## Plasmodium falciparum PF3D7_0714400 (Calmodulin, putative)

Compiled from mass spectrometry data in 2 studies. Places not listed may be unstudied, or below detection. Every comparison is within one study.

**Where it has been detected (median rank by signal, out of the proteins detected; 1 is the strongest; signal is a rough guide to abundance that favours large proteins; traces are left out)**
stage V gametocytes  #1600 of 2300 (1 study)

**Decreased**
GID2 knockout vs wild type [Plasmodium falciparum parasites in cultured human red blood cells, whole cell lysate]: 2.2-fold (n=5)
DPL deletion vs wild type, day 6 [Plasmodium falciparum IGP2 gametocytes in cultured human red blood cells]: 4.2-fold (n=4)
DPL deletion vs wild type, day 9 [Plasmodium falciparum IGP2 gametocytes in cultured human red blood cells]: 4.2-fold (n=4)
DPL deletion vs wild type, day 12 [Plasmodium falciparum IGP2 gametocytes in cultured human red blood cells]: 5.6-fold (n=4)